Title: crbn, Protein cereblon in Danio rerio [Q68EH9]

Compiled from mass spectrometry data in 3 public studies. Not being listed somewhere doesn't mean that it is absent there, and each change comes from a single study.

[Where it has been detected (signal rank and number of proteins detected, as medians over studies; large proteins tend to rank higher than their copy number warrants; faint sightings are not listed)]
  larval trunk | no. 620 of 5700 (1 study)
  retina | no. 580 of 1300 (1 study)

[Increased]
  day 14 (stationary phase) vs day 8 (exponential phase) — zebrafish PAC2 embryonic cell line cultured cells — 1.6× (n=4)